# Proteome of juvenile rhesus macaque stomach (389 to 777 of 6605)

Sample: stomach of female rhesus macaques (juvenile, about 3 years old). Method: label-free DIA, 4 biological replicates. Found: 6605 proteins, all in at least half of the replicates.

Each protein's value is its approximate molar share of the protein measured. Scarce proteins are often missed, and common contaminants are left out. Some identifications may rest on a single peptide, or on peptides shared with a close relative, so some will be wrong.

| rank | id | name | share (%) |
| --- | --- | --- | --- |
| 389 | A0A1D5QP73 |  | 0.026 |
| 390 | A0A1D5QW22 |  | 0.026 |
| 391 | FLNB | Filamin B | 0.026 |
| 392 | EGK_12206 | LIM zinc-binding domain-containing protein | 0.026 |
| 393 | RPL27 | 60S ribosomal protein L27 | 0.026 |
| 394 | GMDS | GDP-mannose 4,6 dehydratase | 0.026 |
| 395 | DECR1 | 2,4-dienoyl-CoA reductase [(3E)-enoyl-CoA-producing], mitochondrial | 0.026 |
| 396 | RPL3 | 60S ribosomal protein L3 | 0.026 |
| 397 | LAP3 | Cytosol aminopeptidase | 0.026 |
| 398 | SRSF1 | Serine/arginine-rich splicing factor 1 | 0.026 |
| 399 | LOC722929 | Tubulin beta chain | 0.026 |
| 400 | A0A1D5QMG1 |  | 0.026 |
| 401 | A0A1D5REY6 |  | 0.025 |
| 402 | SORBS1 | Sorbin and SH3 domain-containing protein 1 isoform 6 | 0.025 |
| 403 | F7AG60 |  | 0.025 |
| 404 | A0A1D5Q0B2 |  | 0.025 |
| 405 | A0A1D5QF56 |  | 0.025 |
| 406 | LOC720791 | Ribonuclease inhibitor | 0.025 |
| 407 | CAPZB | F-actin-capping protein subunit beta | 0.025 |
| 408 | CBR1 | Carbonyl reductase (NADPH) | 0.025 |
| 409 | DLST | Dihydrolipoyllysine-residue succinyltransferase component of 2-oxoglutarate dehydrogenase complex, mitochondrial | 0.025 |
| 410 | ARPC3 | Actin-related protein 2/3 complex subunit 3 | 0.025 |
| 411 | GDI2 | Rab GDP dissociation inhibitor | 0.025 |
| 412 | ACTN4 | Actinin alpha 4 | 0.025 |
| 413 | RRBP1 | Ribosome-binding protein 1 | 0.025 |
| 414 | GSTO1 | Glutathione S-transferase omega | 0.025 |
| 415 | LASP1 | LIM and SH3 domain protein 1 | 0.025 |
| 416 | MZB1 | Plasma cell-induced resident endoplasmic reticulum protein | 0.025 |
| 417 | F6SD62 |  | 0.025 |
| 418 | TMPO | Thymopoietin | 0.024 |
| 419 | EGK_03076 | Xaa-Pro aminopeptidase 3 | 0.024 |
| 420 | SUCLG1 | Succinate--CoA ligase [ADP/GDP-forming] subunit alpha, mitochondrial | 0.024 |
| 421 | A0A1D5Q0H4 |  | 0.024 |
| 422 | ENO1 | phosphopyruvate hydratase | 0.024 |
| 423 | F7D7L3 | Ig-like domain-containing protein | 0.024 |
| 424 | ATP5I | ATP synthase F(0) complex subunit e, mitochondrial | 0.024 |
| 425 | RPL4 | Large ribosomal subunit protein uL4 | 0.024 |
| 426 | EGK_16177 | Fibrinogen gamma chain | 0.024 |
| 427 | PTMS | Parathymosin | 0.024 |
| 428 | GNA13 | G protein subunit alpha 13 | 0.024 |
| 429 | F7G304 |  | 0.024 |
| 430 | LCP1 | Lymphocyte cytosolic protein 1 | 0.024 |
| 431 | S100A10 | Protein S100-A10 | 0.024 |
| 432 | EGK_12054 | Coatomer subunit beta' | 0.024 |
| 433 | F6TSQ5 |  | 0.024 |
| 434 | F7EHD4 |  | 0.024 |
| 435 | LOC705178 | Cytochrome b-c1 complex subunit Rieske, mitochondrial | 0.024 |
| 436 | UGDH | UDP-glucose 6-dehydrogenase | 0.023 |
| 437 | F7G580 |  | 0.023 |
| 438 | MYO1C | Unconventional myosin-Ic | 0.023 |
| 439 | LRRC59 | Leucine-rich repeat-containing protein 59 | 0.023 |
| 440 | CCT7 | T-complex protein 1 subunit eta | 0.023 |
| 441 | EGK_02871 | Small ribosomal subunit protein eS10 | 0.023 |
| 442 | ANXA11 | Annexin | 0.023 |
| 443 | RPS19 | Small ribosomal subunit protein eS19 | 0.023 |
| 444 | PRKDC | DNA-dependent protein kinase catalytic subunit | 0.023 |
| 445 | PSMA1 | Proteasome subunit alpha type | 0.023 |
| 446 | CORO1B | Coronin | 0.023 |
| 447 | RPL23 | Large ribosomal subunit protein uL14 | 0.023 |
| 448 | ATP5MF | Pentatricopeptide repeat-containing protein 1, mitochondrial | 0.022 |
| 449 | PALLD | Palladin | 0.022 |
| 450 | SOD3 | Superoxide dismutase [Cu-Zn] | 0.022 |
| 451 | ZYX | Zyxin | 0.022 |
| 452 | STIP1 | Stress-induced-phosphoprotein 1 | 0.022 |
| 453 | EHD1 | EH domain-containing protein 1 | 0.022 |
| 454 | DLD | Dihydrolipoyl dehydrogenase | 0.022 |
| 455 | EGK_07498 | Endoplasmic reticulum resident protein 44 | 0.022 |
| 456 | SSR1 | Translocon-associated protein subunit alpha | 0.022 |
| 457 | NDUFA4 | Cytochrome c oxidase subunit NDUFA4 | 0.022 |
| 458 | GOLM1 | Golgi membrane protein 1 | 0.022 |
| 459 | RRAS | RAS related | 0.022 |
| 460 | NDUFS1 | NADH-ubiquinone oxidoreductase 75 kDa subunit, mitochondrial | 0.022 |
| 461 | TMED10 | Transmembrane emp24 domain-containing protein 10 | 0.022 |
| 462 | GPI | Glucose-6-phosphate isomerase | 0.022 |
| 463 | TM9SF3 | Transmembrane 9 superfamily member | 0.022 |
| 464 | A0A1I7Q478 |  | 0.022 |
| 465 | NID1 | Nidogen-1 | 0.022 |
| 466 | MGST2 | Microsomal glutathione S-transferase 2 | 0.022 |
| 467 | EGK_14499 | Adenylyl cyclase-associated protein | 0.022 |
| 468 | TUBA4A | Tubulin alpha chain | 0.021 |
| 469 | FGB | Fibrinogen beta chain | 0.021 |
| 470 | GNB2 | Guanine nucleotide-binding protein G(I)/G(S)/G(T) subunit beta-2 | 0.021 |
| 471 | CFL2 | Cofilin-2 | 0.021 |
| 472 | A0A1D5Q9M8 |  | 0.021 |
| 473 | MAL2 | Mal, T cell differentiation protein 2 | 0.021 |
| 474 | CAPN1 | Calpain-1 catalytic subunit | 0.021 |
| 475 | A0A1D5RED3 |  | 0.021 |
| 476 | CSTB | Cystatin-B | 0.021 |
| 477 | TLN2 | Talin 2 | 0.021 |
| 478 | XRCC6 | X-ray repair cross-complementing protein 6 | 0.021 |
| 479 | RPL38 | Large ribosomal subunit protein eL38 | 0.021 |
| 480 | A0A1D5Q6M3 |  | 0.021 |
| 481 | LMNB1 | Lamin B1 | 0.021 |
| 482 | RPL29 | 60S ribosomal protein L29 | 0.021 |
| 483 | A0A1D5Q901 |  | 0.021 |
| 484 | H2AC21 | Histone H2A | 0.021 |
| 485 | ACO2 | Aconitate hydratase, mitochondrial | 0.021 |
| 486 | CMPK1 | UMP-CMP kinase | 0.02 |
| 487 | A0A1D5RC94 |  | 0.02 |
| 488 | SEPT7 | Septin | 0.02 |
| 489 | LOC719242 | Large ribosomal subunit protein eL20 | 0.02 |
| 490 | EGK_21185 | NAD(P) transhydrogenase, mitochondrial | 0.02 |
| 491 | PPP1CA | Serine/threonine-protein phosphatase | 0.02 |
| 492 | UQCRQ | Cytochrome b-c1 complex subunit 8 | 0.02 |
| 493 | ILK | Scaffold protein ILK | 0.02 |
| 494 | SLC25A6 | ADP/ATP translocase | 0.02 |
| 495 | STK11 | ATP synthase F(1) complex subunit delta, mitochondrial | 0.019 |
| 496 | CAPZA2 | F-actin-capping protein subunit alpha | 0.019 |
| 497 | TUBA1B | Tubulin alpha chain | 0.019 |
| 498 | PYGL | Alpha-1,4 glucan phosphorylase | 0.019 |
| 499 | NACA | Nascent polypeptide associated complex subunit alpha | 0.019 |
| 500 | LAMB2 | Laminin subunit beta-2 | 0.019 |
| 501 | EMILIN1 | EMILIN-1 | 0.019 |
| 502 | LMOD1 | Leiomodin-1 | 0.019 |
| 503 | ITGA1 | Integrin alpha-1 | 0.019 |
| 504 | HNRNPM | Heterogeneous nuclear ribonucleoprotein M | 0.019 |
| 505 | PPA1 | Inorganic pyrophosphatase | 0.019 |
| 506 | POSTN | Periostin | 0.019 |
| 507 | SPTBN1 | Spectrin beta chain | 0.019 |
| 508 | A0A1D5QLQ2 |  | 0.019 |
| 509 | RPL7A | 60S ribosomal protein L7a | 0.019 |
| 510 | BANF1 | Barrier-to-autointegration factor | 0.018 |
| 511 | EGK_06100 | Scaffold-attachment factor A2 | 0.018 |
| 512 | SORBS2 | Sorbin and SH3 domain-containing protein 2 isoform 3 | 0.018 |
| 513 | RAB7A | Ras-related protein Rab-7a | 0.018 |
| 514 | COPB1 | Coatomer subunit beta | 0.018 |
| 515 | LTF | Lactotransferrin | 0.018 |
| 516 | FBLL1 | Fibrillarin like 1 | 0.018 |
| 517 | I2CUK8 |  | 0.018 |
| 518 | A0A1D5RKT6 |  | 0.018 |
| 519 | ATP5PD | ATP synthase peripheral stalk subunit d | 0.018 |
| 520 | A0A1D5R3V0 |  | 0.018 |
| 521 | A0A1D5QIR6 |  | 0.018 |
| 522 | EGK_21102 | Uncharacterized protein | 0.018 |
| 523 | SPTAN1 | Spectrin alpha chain, non-erythrocytic 1 | 0.018 |
| 524 | RPL5 | Large ribosomal subunit protein uL18 | 0.018 |
| 525 | HADH | Hydroxyacyl-coenzyme A dehydrogenase, mitochondrial | 0.018 |
| 526 | LMNB2 | Lamin-B2 | 0.018 |
| 527 | CRYZL1 | Quinone oxidoreductase-like protein 1 | 0.018 |
| 528 | ATP5F1 | ATP synthase subunit b | 0.018 |
| 529 | CCT4 | T-complex protein 1 subunit delta | 0.018 |
| 530 | RPN2 | Dolichyl-diphosphooligosaccharide--protein glycosyltransferase subunit 2 | 0.018 |
| 531 | SLMAP | Sarcolemmal membrane-associated protein | 0.018 |
| 532 | A0A1D5QS02 |  | 0.018 |
| 533 | EGK_20077 | Caspase 7 | 0.018 |
| 534 | TNS1 | Tensin 1 | 0.017 |
| 535 | A0A1D5Q284 |  | 0.017 |
| 536 | LMAN1 | Lectin, mannose binding 1 | 0.017 |
| 537 | A0A1D5QQ04 |  | 0.017 |
| 538 | EGK_03116 | NADH-cytochrome b5 reductase | 0.017 |
| 539 | A0A1D5QGP4 |  | 0.017 |
| 540 | SFPQ | Splicing factor proline and glutamine rich | 0.017 |
| 541 | MYADM | Myeloid-associated differentiation marker | 0.017 |
| 542 | TM9SF2 | Transmembrane 9 superfamily member | 0.017 |
| 543 | EIF5A | Eukaryotic translation initiation factor 5A | 0.017 |
| 544 | F7EVM9 |  | 0.017 |
| 545 | DHX9 | ATP-dependent RNA helicase A | 0.017 |
| 546 | CD44 | CD44 antigen | 0.017 |
| 547 | HNRNPF | Heterogeneous nuclear ribonucleoprotein F | 0.017 |
| 548 | TRIM72 | RNA-binding protein FUS | 0.017 |
| 549 | PGD | 6-phosphogluconate dehydrogenase, decarboxylating | 0.017 |
| 550 | PGM1 | Phosphoglucomutase 1 | 0.017 |
| 551 | CTTN | Src substrate cortactin | 0.017 |
| 552 | PPP2CB | Serine/threonine-protein phosphatase | 0.017 |
| 553 | A0A1D5QL29 |  | 0.017 |
| 554 | LYZF1 | Lysozyme C | 0.017 |
| 555 | TCP1 | T-complex protein 1 subunit alpha | 0.017 |
| 556 | ANP32A | Acidic leucine-rich nuclear phosphoprotein 32 family member | 0.017 |
| 557 | A0A1D5QEI2 |  | 0.017 |
| 558 | A0A1D5QBB9 |  | 0.017 |
| 559 | A0A1D5Q9Z0 |  | 0.016 |
| 560 | GC | Vitamin D-binding protein | 0.016 |
| 561 | EGK_05014 | Low molecular weight phosphotyrosine protein phosphatase | 0.016 |
| 562 | MAPK3 | Mitogen-activated protein kinase | 0.016 |
| 563 | HSPCA | Heat shock 90kDa protein 1, alpha | 0.016 |
| 564 | F6QL03 |  | 0.016 |
| 565 | DDX3X | RNA helicase | 0.016 |
| 566 | ILF2 | Interleukin enhancer-binding factor 2 | 0.016 |
| 567 | A0A1D5QG28 |  | 0.016 |
| 568 | F7FYX9 |  | 0.016 |
| 569 | EGK_13111 | Adenine phosphoribosyltransferase | 0.016 |
| 570 | ADH5 | S-(hydroxymethyl)glutathione dehydrogenase | 0.016 |
| 571 | F6T0E0 |  | 0.016 |
| 572 | CTNND1 | Catenin delta 1 | 0.016 |
| 573 | CAPG | Macrophage-capping protein | 0.016 |
| 574 | CORO1A | Coronin | 0.016 |
| 575 | LOC106999718 | 40S ribosomal protein S26 | 0.016 |
| 576 | SEPTIN8 | Septin | 0.016 |
| 577 | TTR | Transthyretin | 0.016 |
| 578 | CES1 | Carboxylic ester hydrolase | 0.016 |
| 579 | HARS1 | Histidine--tRNA ligase, cytoplasmic | 0.016 |
| 580 | RPS11 | Small ribosomal subunit protein uS17 | 0.016 |
| 581 | RPL13 | 60S ribosomal protein L13 | 0.016 |
| 582 | A0A1D5QWZ3 |  | 0.016 |
| 583 | CYC1 | Cytochrome c1, heme protein, mitochondrial | 0.016 |
| 584 | OGDH | 2-oxoglutarate dehydrogenase complex component E1 | 0.016 |
| 585 | A0A1D5QX99 |  | 0.016 |
| 586 | SUCLG2 | Succinate--CoA ligase [GDP-forming] subunit beta, mitochondrial | 0.016 |
| 587 | C1QBP | Complement component 1 Q subcomponent-binding protein, mitochondrial | 0.016 |
| 588 | A0A1D5RGJ9 |  | 0.015 |
| 589 | COQ9 | Ubiquinone biosynthesis protein | 0.015 |
| 590 | PDCD6IP | Programmed cell death 6-interacting protein | 0.015 |
| 591 | F7GX08 |  | 0.015 |
| 592 | EGK_09802 | Partitioning defective 6-like protein gamma | 0.015 |
| 593 | A0A1D5QKU8 |  | 0.015 |
| 594 | XAB2 | Pre-mRNA-splicing factor SYF1 | 0.015 |
| 595 | PGLS | 6-phosphogluconolactonase | 0.015 |
| 596 | EGK_18791 | Onconeuronal antigen Ma2 | 0.015 |
| 597 | A0A1D5QI23 | NmrA-like family domain-containing protein 1 | 0.015 |
| 598 | F7FGC5 |  | 0.015 |
| 599 | EIF4H | Eukaryotic translation initiation factor 4H | 0.015 |
| 600 | FKBP2 | peptidylprolyl isomerase | 0.015 |
| 601 | OAT | Ornithine aminotransferase | 0.015 |
| 602 | PSMA4 | Proteasome subunit alpha type | 0.015 |
| 603 | EGK_02828 | E2 ubiquitin-conjugating enzyme | 0.015 |
| 604 | PDXDC1 | Pyridoxal-dependent decarboxylase domain-containing protein 1 | 0.015 |
| 605 | DARS1 | Aspartate--tRNA ligase, cytoplasmic | 0.015 |
| 606 | OLFM4 | Olfactomedin 4 | 0.015 |
| 607 | SYNGR2 | Synaptogyrin | 0.015 |
| 608 | COMT | Catechol O-methyltransferase | 0.015 |
| 609 | FN1 | Fibronectin | 0.015 |
| 610 | EGK_21465 | Large ribosomal subunit protein eL33 | 0.015 |
| 611 | CAND1 | Cullin associated and neddylation dissociated 1 | 0.015 |
| 612 | F7AUM4 |  | 0.015 |
| 613 | EPHX1 | Epoxide hydrolase | 0.015 |
| 614 | FUBP1 | Far upstream element-binding protein 1 | 0.015 |
| 615 | F6X8A9 |  | 0.015 |
| 616 | GLO1 | Lactoylglutathione lyase | 0.015 |
| 617 | F7D0N2 |  | 0.014 |
| 618 | NDUFV1 | NADH dehydrogenase [ubiquinone] flavoprotein 1, mitochondrial | 0.014 |
| 619 | FERMT2 | Fermitin family homolog 2 isoform 2 | 0.014 |
| 620 | HYOU1 | Hypoxia up-regulated protein 1 | 0.014 |
| 621 | NONO | Non-POU domain-containing octamer-binding protein | 0.014 |
| 622 | LOC708660 | Ubiquinol-cytochrome c reductase hinge protein | 0.014 |
| 623 | DDX1 | ATP-dependent RNA helicase | 0.014 |
| 624 | CORO1C | Coronin | 0.014 |
| 625 | SNRPD3 | Small nuclear ribonucleoprotein Sm D3 | 0.014 |
| 626 | A0A1D5QFN7 |  | 0.014 |
| 627 | HSD17B4 | Peroxisomal multifunctional enzyme type 2 | 0.014 |
| 628 | GFPT1 | Glutamine--fructose-6-phosphate aminotransferase [isomerizing] 1 | 0.014 |
| 629 | RAB2A | small monomeric GTPase | 0.014 |
| 630 | HPX | Hemopexin | 0.014 |
| 631 | PDIA5 | Protein disulfide-isomerase A5 | 0.014 |
| 632 | RAB3D | Ras-related protein Rab-3 | 0.014 |
| 633 | HM13 | Histocompatibility minor 13 | 0.014 |
| 634 | EGK_03788 | Extended synaptotagmin-1 | 0.014 |
| 635 | THY1 | Thy-1 membrane glycoprotein | 0.014 |
| 636 | CCT5 | T-complex protein 1 subunit epsilon | 0.014 |
| 637 | S100A4 | Protein S100 | 0.014 |
| 638 | SAR1B | small monomeric GTPase | 0.014 |
| 639 | TMED9 | Transmembrane emp24 domain-containing protein 9 | 0.014 |
| 640 | ARPC5 | Actin-related protein 2/3 complex subunit 5 | 0.014 |
| 641 | FBXO39 | F-box only protein 39 | 0.014 |
| 642 | MAOA | Amine oxidase | 0.014 |
| 643 | EGK_21311 | Thymosin beta-4 | 0.014 |
| 644 | HRG | Histidine-rich glycoprotein | 0.014 |
| 645 | EGK_05840 | VWFD domain-containing protein | 0.014 |
| 646 | ACTR2 | Actin-related protein 2 | 0.014 |
| 647 | DBI | Acyl-CoA-binding protein | 0.014 |
| 648 | GPNMB | Transmembrane glycoprotein NMB | 0.014 |
| 649 | ACTL9 | Actin like 9 | 0.014 |
| 650 | RALY | RALY heteroous nuclear ribonucleoprotein | 0.014 |
| 651 | MTHFD1 | C-1-tetrahydrofolate synthase, cytoplasmic | 0.014 |
| 652 | A0A1D5QEU0 |  | 0.014 |
| 653 | HSPA1A | Heat shock 70 kDa protein 1A/1B | 0.014 |
| 654 | NUP133 | Nucleoporin 133 | 0.014 |
| 655 | DNM2 | Dynamin-2 | 0.014 |
| 656 | ECI1 | Enoyl-CoA delta isomerase 1, mitochondrial | 0.013 |
| 657 | ANXA7 | Annexin | 0.013 |
| 658 | SRSF7 | Serine and arginine rich splicing factor 7 | 0.013 |
| 659 | SNRPB | Small nuclear ribonucleoprotein-associated protein | 0.013 |
| 660 | EGK_14422 | Tubulin beta chain | 0.013 |
| 661 | ACO1 | Cytoplasmic aconitate hydratase | 0.013 |
| 662 | PTGES3 | Prostaglandin E synthase 3 | 0.013 |
| 663 | DYNLRB1 | Dynein light chain roadblock | 0.013 |
| 664 | AOX1 | aldehyde oxidase | 0.013 |
| 665 | MAPK13 | Mitogen-activated protein kinase 13 | 0.013 |
| 666 | SDHA | Succinate dehydrogenase [ubiquinone] flavoprotein subunit, mitochondrial | 0.013 |
| 667 | F7AZF0 |  | 0.013 |
| 668 | NPM1 | Nucleophosmin | 0.013 |
| 669 | A0A1D5QB83 |  | 0.013 |
| 670 | A0A1D5QJU7 |  | 0.013 |
| 671 | TNC | Tenascin | 0.013 |
| 672 | STOML3 | Stomatin like 3 | 0.013 |
| 673 | PDIA2 | Protein disulfide-isomerase A2 | 0.013 |
| 674 | ATIC | Bifunctional purine biosynthesis protein ATIC | 0.013 |
| 675 | CCT2 | T-complex protein 1 subunit beta | 0.013 |
| 676 | TGFB1I1 | Transforming growth factor beta-1-induced transcript 1 protein | 0.013 |
| 677 | GALE | UDP-glucose 4-epimerase | 0.013 |
| 678 | VAPA | Vesicle-associated membrane protein-associated protein A | 0.013 |
| 679 | A0A1D5R708 |  | 0.013 |
| 680 | A0A059TER6 | Microtubule-associated protein | 0.013 |
| 681 | ACADVL | Very long-chain specific acyl-CoA dehydrogenase, mitochondrial | 0.013 |
| 682 | LOC114669858 | Creatine kinase U-type, mitochondrial | 0.013 |
| 683 | NARS1 | Asparagine--tRNA ligase, cytoplasmic | 0.013 |
| 684 | MPST | Sulfurtransferase | 0.013 |
| 685 | FUCA1 | Tissue alpha-L-fucosidase | 0.013 |
| 686 | G7NSK0 |  | 0.013 |
| 687 | HDLBP | Vigilin | 0.013 |
| 688 | F7C7H6 |  | 0.013 |
| 689 | EGK_11172 | Ig-like domain-containing protein | 0.013 |
| 690 | EGK_04932 | Collagen alpha-3(VI) chain | 0.013 |
| 691 | DCTN2 | Dynactin subunit 2 | 0.013 |
| 692 | KIAA0100 | KIAA0100 | 0.013 |
| 693 | EGK_03985 | Transmembrane protein 43 | 0.013 |
| 694 | SNRPD2 | Small nuclear ribonucleoprotein Sm D2 | 0.013 |
| 695 | SYPL1 | Synaptophysin like 1 | 0.013 |
| 696 | F6W4A3 |  | 0.013 |
| 697 | RBMX | Heterogeneous nuclear ribonucleoprotein G isoform 1 | 0.013 |
| 698 | FMO1 | Flavin-containing monooxygenase | 0.013 |
| 699 | A0A1D5Q6B6 | Large ribosomal subunit protein eL24 | 0.012 |
| 700 | ARF3 | peptidylprolyl isomerase | 0.012 |
| 701 | GNB1 | Guanine nucleotide-binding protein G(I)/G(S)/G(T) subunit beta-1 | 0.012 |
| 702 | PTBP1 | Polypyrimidine tract-binding protein 1 | 0.012 |
| 703 | F6W0F3 | Large ribosomal subunit protein eL34 | 0.012 |
| 704 | EGK_13264 | Carbonyl reductase (NADPH) | 0.012 |
| 705 | EGK_05707 | Ig-like domain-containing protein | 0.012 |
| 706 | SNX29 | Sorting nexin 29 | 0.012 |
| 707 | LOC696134 | Uncharacterized protein | 0.012 |
| 708 | NDRG1 | N-myc downstream regulated 1 | 0.012 |
| 709 | MCAM | Cell surface glycoprotein MUC18 | 0.012 |
| 710 | ARL6IP5 | PRA1 family protein | 0.012 |
| 711 | MRGPRF | Mas-related G-protein coupled receptor member F | 0.012 |
| 712 | UGP2 | UTP--glucose-1-phosphate uridylyltransferase | 0.012 |
| 713 | SEPTIN9 | Septin 9 | 0.012 |
| 714 | LOC702046 | Serpin B6 | 0.012 |
| 715 | AHSA1 | Activator of 90 kDa heat shock protein ATPase homolog 1 | 0.012 |
| 716 | A0A1D5RD96 |  | 0.012 |
| 717 | A0A1D5R045 |  | 0.012 |
| 718 | CLTA | Clathrin light chain | 0.012 |
| 719 | BLVRA | Biliverdin reductase A | 0.012 |
| 720 | SLC25A24 | Mitochondrial adenyl nucleotide antiporter SLC25A24 | 0.012 |
| 721 | VPS35 | Vacuolar protein sorting-associated protein 35 | 0.012 |
| 722 | SUB1 | Activated RNA polymerase II transcriptional coactivator p15 | 0.012 |
| 723 | ALDH7A1 | Alpha-aminoadipic semialdehyde dehydrogenase | 0.012 |
| 724 | ALDH9A1 | 4-trimethylaminobutyraldehyde dehydrogenase | 0.012 |
| 725 | F7HQD3 |  | 0.012 |
| 726 | LGALS3 | Galectin | 0.012 |
| 727 | VARS1 | Valine--tRNA ligase | 0.012 |
| 728 | EGK_06529 | Tripeptidyl-peptidase 1 | 0.012 |
| 729 | TWF1 | Twinfilin-1 | 0.012 |
| 730 | LOC100430319 | Alpha-2-macroglobulin | 0.012 |
| 731 | F7ESV5 |  | 0.012 |
| 732 | APOA2 | Apolipoprotein A-II | 0.011 |
| 733 | COPG1 | Coatomer subunit gamma | 0.011 |
| 734 | EGK_17013 | Rho guanine nucleotide exchange factor 37 | 0.011 |
| 735 | EGK_15643 | Phosphopentomutase | 0.011 |
| 736 | EGK_15656 | Large ribosomal subunit protein uL6 | 0.011 |
| 737 | TXNDC17 | Thioredoxin domain-containing protein 17 | 0.011 |
| 738 | F7BKH1 |  | 0.011 |
| 739 | PPP2R1A | Protein phosphatase 2 scaffold subunit Aalpha | 0.011 |
| 740 | A0A1D5QX89 |  | 0.011 |
| 741 | ABHD14B | Putative protein-lysine deacylase ABHD14B | 0.011 |
| 742 | SDHB | Succinate dehydrogenase [ubiquinone] iron-sulfur subunit, mitochondrial | 0.011 |
| 743 | GDI1 | Rab GDP dissociation inhibitor | 0.011 |
| 744 | TXNL1 | Thioredoxin-like protein 1 | 0.011 |
| 745 | FASN | Fatty acid synthase | 0.011 |
| 746 | U2AF2 | Splicing factor U2AF subunit | 0.011 |
| 747 | GOT1 | Aspartate aminotransferase | 0.011 |
| 748 | MLEC | Malectin | 0.011 |
| 749 | LYPLA1 | Acyl-protein thioesterase 1 | 0.011 |
| 750 | F7G8J6 |  | 0.011 |
| 751 | BDH1 | D-beta-hydroxybutyrate dehydrogenase, mitochondrial | 0.011 |
| 752 | ALDH3A2 | Aldehyde dehydrogenase | 0.011 |
| 753 | EGK_07308 | Protein SET | 0.011 |
| 754 | F6VS17 |  | 0.011 |
| 755 | AK2 | Adenylate kinase 2, mitochondrial | 0.011 |
| 756 | CAPN2 | Calpain-2 catalytic subunit | 0.011 |
| 757 | A0A1D5QNZ4 |  | 0.011 |
| 758 | FBLN5 | Fibulin-5 | 0.011 |
| 759 | PRDX4 | thioredoxin-dependent peroxiredoxin | 0.011 |
| 760 | PA2G4 | Proliferation-associated protein 2G4 | 0.011 |
| 761 | EHD4 | EH domain containing 4 | 0.011 |
| 762 | SLC40A1 | Solute carrier family 40 member | 0.011 |
| 763 | CMBL | Carboxymethylenebutenolidase homolog | 0.011 |
| 764 | HSPA4 | Heat shock 70 kDa protein 4 | 0.011 |
| 765 | F7DV12 |  | 0.011 |
| 766 | TOMM20 | Mitochondrial import receptor subunit TOM20 homolog | 0.011 |
| 767 | F7EJW4 | NADH dehydrogenase [ubiquinone] iron-sulfur protein 5 | 0.011 |
| 768 | PTPA | Serine/threonine-protein phosphatase 2A activator | 0.011 |
| 769 | TPT1 | Translationally-controlled tumor protein | 0.011 |
| 770 | NUDT3 | Small ribosomal subunit protein eS10 | 0.011 |
| 771 | F7GIC0 | VWFD domain-containing protein | 0.011 |
| 772 | RAD23B | UV excision repair protein RAD23 | 0.011 |
| 773 | PEPD | Xaa-Pro dipeptidase | 0.011 |
| 774 | EGK_08570 | Dynein light chain | 0.011 |
| 775 | EIF2S3 | protein-synthesizing GTPase | 0.011 |
| 776 | GLRX | Glutaredoxin-1 | 0.011 |
| 777 | A0A1D5Q3Z5 |  | 0.011 |